**Danio rerio cast Calpastatin**

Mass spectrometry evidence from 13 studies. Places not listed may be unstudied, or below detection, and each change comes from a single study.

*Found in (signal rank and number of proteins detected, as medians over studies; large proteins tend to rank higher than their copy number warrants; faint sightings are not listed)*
* atrium	rank 220 of 5300 (1 study)
* ventricle	rank 220 of 5000 (1 study)
* eye	rank 190 of 2700 (1 study)
* larval trunk	rank 280 of 5700 (1 study)
* PAC2 cells	rank 380 of 6400 (1 study)
* heart	rank 200 of 1200 (1 study)
* sperm	rank 420 of 4700 (1 study)
* embryo	rank 430 of 3800 (3 studies, 270 to 1200)
* heart atrium	rank 250 of 830 (1 study)
* liver	rank 920 of 5200 (1 study)
* heart ventricle	rank 300 of 440 (1 study)
* endothelial cells	rank 1300 of 2000 (1 study)

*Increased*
* day 28 (late stationary phase) vs day 4 (early exponential phase) — zebrafish PAC2 embryonic cell line cultured cells — 1.9x (n=3)
* day 18 (early stationary phase) vs day 7 (mid-exponential phase) — zebrafish PAC2 embryonic cell line cultured cells — 1.6x (n=3)

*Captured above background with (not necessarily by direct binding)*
* fully decellularized vs native whole ventricles — ventricles of adult zebrafish hearts — 2.3x (n=3)
* half-decellularized vs native whole ventricles — ventricles of adult zebrafish hearts — 1.7x (n=3)